EVI5 (Ecotropic viral integration site 5 protein homolog), Homo sapiens

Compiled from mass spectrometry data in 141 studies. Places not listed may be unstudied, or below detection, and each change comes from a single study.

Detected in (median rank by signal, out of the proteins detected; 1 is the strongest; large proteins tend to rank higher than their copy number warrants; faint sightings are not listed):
hepatocyte spheroids; #1300 of 3700 (1 study)
mesangial cells; #2100 of 6800 (1 study)
hTERT RPE-1 cells; #2300 of 7100 (3 studies, 2200 to 4900)
BeWo b30 cells; #1800 of 4000 (1 study)
HEK293 Flp-In cells; #2600 of 8400 (1 study)
iPSC-derived astrocytes; #2600 of 6900 (2 studies, 640 to 4500)
valve interstitial cells; #2700 of 7600 (1 study)
BT-549 cells; #3000 of 7500 (1 study)
A549-ACE2 cells (Homo sapiens with Severe acute respiratory syndrome coronavirus 2); #2700 of 6300 (1 study)
A549-ACE2 cells; #2700 of 6300 (1 study)
coronary artery smooth muscle cells; #2300 of 4000 (1 study)
MRC-5 cells; #2700 of 5900 (1 study)
MRC-5 cells (Homo sapiens with Simian adenovirus Y25 with Severe acute respiratory syndrome coronavirus 2); #2800 of 5900 (1 study)
peripheral blood AML blasts; #2700 of 5500 (1 study)
kidney tubular epithelial cells; #3500 of 9200 (1 study)
HMC3 cells; #3300 of 8200 (1 study)
MelJuSo cells; #3000 of 6700 (1 study)
ARPE-19 cells; #3400 of 8300 (1 study)
iPSC-derived astrocytes (Homo sapiens with JC polyomavirus); #3200 of 7600 (1 study)
peripheral blood leukemia cells; #3000 of 5600 (2 studies, 2700 to 3300)
SCaBER cells; #3000 of 5400 (1 study)
PEO1 cells; #3300 of 6300 (1 study)
aortic endothelial cells; #3900 of 8600 (1 study)
synovial membrane; #3500 of 7000 (1 study)
cancer cell lines; #3600 of 7300 (1 study)
HFFF2 cells; #3500 of 6700 (1 study)
iPSC-derived microglia; #3400 of 6500 (1 study)
MDA-MB-231 cells; #3600 of 7000 (9 studies, middle half 3000 to 4300)
DAOY cells; #3700 of 7000 (1 study)
cardiac endothelial cells; #4100 of 8400 (1 study)
HFFF-TERT fibroblasts (Homo sapiens with Human betaherpesvirus 5); #3700 of 7000 (2 studies)
SUM159PT cells; #3600 of 6400 (1 study)
coronary artery endothelial cells; #3100 of 4800 (2 studies, 2900 to 3300)
prefrontal cortex; #4200 of 8500 (1 study)
LX-2 cells; #3900 of 7300 (2 studies, 3400 to 4400)
liver endothelial cells; #4200 of 8400 (1 study)
HaCaT cells (Homo sapiens with Human alphaherpesvirus 1); #3500 of 5800 (1 study)
MFM223 and MDA-MB-231 cells; #3800 of 6900 (1 study)
LM2 cells; #4000 of 7400 (1 study)
TIG-3 cells; #3800 of 6700 (1 study)
blood outgrowth endothelial cells; #4300 of 8300 (1 study)
IMR-90 cells; #4100 of 7500 (1 study)
liver spheroids; #3600 of 5900 (1 study)
aortic smooth muscle cells; #3400 of 5300 (1 study)
KCNR cells; #4400 of 8700 (1 study)
lung endothelial cells; #4400 of 8500 (1 study)
pleura; #3600 of 5500 (1 study)
MEL202 R625G-DEG cells; #4300 of 7900 (1 study)
1BR3-hTERT cells; #4100 of 7400 (1 study)
A431 cells; #4300 of 7900 (1 study)
iPSC-derived cardiac cells; #4000 of 6800 (1 study)
K029A cells; #3900 of 6600 (1 study)
dermal microvascular endothelial cells; #3900 of 6500 (1 study)
HT-29 cells; #4100 of 6800 (1 study)
LS180 cells; #5200 of 11000 (1 study)
HEK293T cells; #4400 of 7600 (7 studies, 3600 to 5800)
mesenchymal stem cells; #4200 of 6900 (2 studies, 3800 to 4600)
foreskin fibroblasts; #4300 of 7200 (1 study)
SW1990 cells; #4300 of 7000 (1 study)
metastatic pancreatic ductal adenocarcinoma tumor; #4300 of 7000 (1 study)
kidney endothelial cells; #4700 of 8500 (1 study)
HFFF2 cells (Homo sapiens with Human betaherpesvirus 5); #4300 of 6800 (1 study)
HEK293 cells; #4700 of 8200 (7 studies, 3400 to 5200)
colorectal cancer organoids; #4100 of 6400 (1 study)
K562 cells; #4400 of 7300 (5 studies, 3100 to 5100)
HUVEC; #4800 of 8500 (3 studies, 2100 to 5800)
OVCAR-8 cells; #4300 of 6600 (1 study)
hepatic stellate cells; #4200 of 6400 (1 study)
cholangiocytes; #4600 of 7500 (1 study)
brain endothelial cells; #4900 of 8500 (1 study)
iPSC-derived cardiomyocytes; #4300 of 6500 (1 study)
liver; #4300 of 6500 (2 studies, 3500 to 5200)
Mast97 cells; #5100 of 8700 (1 study)
Flp-In T-REx 293 cells; #5000 of 8300 (1 study)
OECM-1 cells; #4500 of 6700 (1 study)
HaCaT cells; #4600 of 7100 (2 studies, 3500 to 5700)
THP-1 macrophages (Homo sapiens with Vaccinia virus); #4700 of 7200 (1 study)
MAST109 cells; #5200 of 8700 (1 study)
fibroblasts; #4700 of 7000 (2 studies, 4400 to 4900)
embryoid bodies; #4700 of 7200 (1 study)
HT-1080 cells; #5300 of 8900 (1 study)
GAMG cells; #4800 of 7400 (1 study)
SH-SY5Y cells; #5300 of 9000 (4 studies, 3700 to 6200)
THP-1 macrophages; #4700 of 7100 (1 study)
PSN1 cells; #5300 of 8900 (1 study)
iPSC-derived endothelial cells; #4600 of 6700 (1 study)
fibroblasts (Homo sapiens with Murine respirovirus); #4800 of 7300 (1 study)
MD55A3 cells; #5000 of 7700 (1 study)
MCF7 cells; #5200 of 8300 (3 studies, 1800 to 5600)
HCT116 cells; #5400 of 9000 (3 studies, 4500 to 6000)
osteoblasts; #4800 of 7100 (1 study)
Calu-3 cells (Homo sapiens with Severe acute respiratory syndrome coronavirus 2); #5000 of 7400 (1 study)
A375 cells; #5500 of 9000 (1 study)
induced pluripotent stem cells; #4900 of 7200 (1 study)
SK-MEL-28 cells; #6100 of 11000 (1 study)
HAP1 cells; #5200 of 7600 (3 studies, 3800 to 5800)
MDA-MB-468 cells; #6200 of 11000 (1 study)
Flp-In 293 cells; #5300 of 7700 (1 study)
lentoid bodies; #5800 of 8700 (1 study)
Huh7 cells; #6700 of 11000 (1 study)
embryonic stem cells; #6200 of 9000 (1 study)

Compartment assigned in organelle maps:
cytosol, including cytoskeleton; HCC827 cells, U251 cells
cytosol; NCI-H2009 cells, HEK293 cells

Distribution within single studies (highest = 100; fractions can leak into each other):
MDA-MB-157 cells 100, CAL-51 cells 83, HCC1419 cells 69, HCC38 cells 69, down to T47D cells 41
MDA-MB-231 cells 100, MDA-MB-468 cells 55, HCC1937 cells 53, SUM185PE cells 48, down to HCC2157 cells 34
RKO cells 100, HT-29 cells 49, induced pluripotent stem cells 33
ALL-PO cells 100, NALM-16 cells 96, Kasumi-10 cells 95, COG-LL-355h cells 94, down to LC4-1 cells 22
RPE1 cells 100, HEK293T cells 74, U2OS cells 47, HCT116 cells 39

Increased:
patient-derived GNS166 glioma stem cells cultured as adherent neural stem cell cultures | 5 µM FRB44 vs untreated | 1.7× (n=4)
patient-derived GNS166 glioma stem cells cultured as adherent neural stem cell cultures | 5 µM FRB56 vs untreated | 1.8× (n=4)
human hTERT RPE-1 retinal pigment epithelial cells | ionizing radiation-induced senescence vs proliferating cells | 2.4× (n=4)
induced hepatocytes differentiated from human iPSCs in culture vs human induced pluripotent stem cells | induced hepatocytes vs iPSCs, both control | quantified only in iHep control (n=5)
human hiPSC-derived Ngn2-induced neurons vs human hiPSCs | Ngn2-induced neurons (18 days) vs hiPSCs | 7.4× (n=2)
H9 human embryonic stem cells differentiating into induced neurons by NGN2 induction | day 1 vs day 0 of neuronal differentiation | 1.8× (n=2)
H9 human embryonic stem cells differentiating into induced neurons by NGN2 induction | day 2 vs day 0 of neuronal differentiation | 2.5× (n=2)
H9 human embryonic stem cells differentiating into induced neurons by NGN2 induction | day 4 vs day 0 of neuronal differentiation | 3× (n=2)
H9 human embryonic stem cells differentiating into induced neurons by NGN2 induction | day 6 vs day 0 of neuronal differentiation | 3× (n=2); this study has 3 more such comparisons
human iPSC-derived endothelial cells vs human induced pluripotent stem cells | iPSC-derived endothelial cells (day 21) vs undifferentiated iPSCs | 12× (n=3)
human induced pluripotent stem cells differentiated into keratinocytes in culture | day 17 of differentiation vs day 0 | quantified only in Day 17 (n=5)
human Ff-I01 iPSCs differentiated into hepatocyte-like cells in 2D culture | day 13 of differentiation vs day 0 iPSCs | 1.7× (n=3)
human Ff-I01 iPSCs differentiated into hepatocyte-like cells in 2D culture | day 21 of differentiation vs day 0 iPSCs | 3× (n=3)
human MDA-MB-231 breast cancer cells | palbociclib (7 days) vs DMSO, in serum-containing medium | 1.6× (n=2)
human MDA-MB-231 breast cancer cells | palbociclib (7 days) vs DMSO, serum-free medium for the last 24 h | 1.5× (n=3)
human ReNcell neural stem cells differentiated into neurons | day 3 vs day 0 of neuronal induction, 2D culture | 1.7× (n=2)
human ReNcell neural stem cells differentiated into neurons | day 8 vs day 0 of neuronal induction, 2D culture | 1.3× (n=2)
human RPE1 cells arrested in G1 with palbociclib | palbociclib 6 days vs 2 days | 1.4× (n=3)
human SUM159 breast cancer cells | MZ1-resistant vs parental | 1.7× (n=4)

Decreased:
primary B cells isolated from human peripheral blood and cultured | EBV infection (7 days) vs uninfected | 1.4× (n=3)
human HCT-116 colon cancer cells | CB039 (24 h) vs DMSO | 1.6× (n=4)
human HEK293 wild-type cells | hypoxia (1% O2, 1 week) vs normoxia (21% O2) | 2.1× (n=3)
human HEK293T cells | MG132 vs DMSO in cysteine-free medium | 1.7× (n=4)
human HEK293T cells | MLN4924 vs DMSO in cysteine-free medium | 1.6× (n=4)
human HEK293T cells | MARCHF6 knockout vs non-targeting control | 1.4× (n=3)
human induced pluripotent stem cells 201B7 vs human dermal fibroblasts HDF1388 in culture | iPSC 201B7 vs parental dermal fibroblasts | 6.2× (n=3)
small extracellular vesicles from the supernatant of human iPSC-derived astrocytes | JC polyomavirus infection (day 21) vs mock infection | 1.6× (n=4)
small extracellular vesicles from the supernatant of human iPSC-derived astrocytes | JC polyomavirus infection (day 28) vs mock infection | 2× (n=4)
human induced pluripotent stem cells differentiated into keratinocytes in culture | passage 0 vs day 17 of differentiation | 1.5× (n=5)
immune cell-depleted cell pellets (tumor, hepatocyte and stromal cells) from liver tissue of patients with hepatocellular carcinoma | hepatocellular carcinoma tumor vs adjacent non-tumorous liver | 4.4× (n=29)
human PaTu-8988T pancreatic cancer cells | 5 uM brequinar (24 h) vs DMSO | 1.5× (n=3)
human VL-17A cells (HepG2 derivative overexpressing alcohol dehydrogenase and CYP2E1) | 100 mM ethanol for 48 h vs untreated | 1.8× (n=5)

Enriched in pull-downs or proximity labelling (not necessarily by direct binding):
co-immunoprecipitations from human A549-ACE2 cells | anti-SND1 pull-down vs IgG, uninfected cells | 3.4× (n=2)
co-immunoprecipitations from human A549-ACE2 cells | anti-SND1 pull-down vs IgG, SARS-CoV-2 infected cells | 3.9× (n=2)
His-tag pull-downs from cultured human cells | His-VAPA pull-down vs His-GFP alone | 6.5× (n=4)
Sec61b pull-downs from human HEK293 cells | wild-type Sec61b pull-down vs control pull-down | quantified only in Sec61b WT (n=2)
Sec61b pull-downs from human HEK293 cells | wild-type Sec61b pull-down with ER stress-inducing drug vs control pull-down | quantified only in Sec61b WT + drug (n=2)
GFP-Trap pull-downs from human HEK293 cells overexpressing EGFP-tagged constructs | EGFP-MAST1 truncation mast116 pull-down vs EGFP alone | quantified only in MAST1 trunc 116 (n=3)
GFP-Trap pull-downs from human HEK293 cells overexpressing EGFP-tagged constructs | EGFP-MAST1 truncation mast168 pull-down vs EGFP alone | quantified only in MAST1 trunc 168 (n=3)
anti-FLAG pull-downs from human HEK293T cells | FLAG-SCRIB pull-down vs control pull-down | quantified only in SCRIB bait (n=9)

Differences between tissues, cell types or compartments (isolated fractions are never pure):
Homo sapiens | RKO cells vs iPSCs | 3× higher (n=3)

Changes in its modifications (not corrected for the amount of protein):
S32 phosphorylation (O60447): human BL-2 Burkitt lymphoma cells | 30 min anti-IgM stimulation vs unstimulated, both with DMSO solvent | 1.5× higher (n=2)
S776 and/or S778 phosphorylation (O60447): human RPE-1 retinal pigment epithelial cells | kinase-dead DYRK1A(K188R)-SFB vs wild-type DYRK1A-SFB overexpression | 1.6× lower (n=4)
S805 phosphorylation (O60447): human DLD-1 cells | 10% serum (10 min) vs untreated | 4.3× higher (n=4)
S805 phosphorylation (O60447): human HaCaT cells | 10% serum (10 min) vs untreated | 1.8× higher (n=4)
T780 phosphorylation (O60447): mononuclear cells from acute myeloid leukemia patient blood, snap-frozen | overnight delay vs direct processing, both snap-frozen | 2.4× lower (n=2)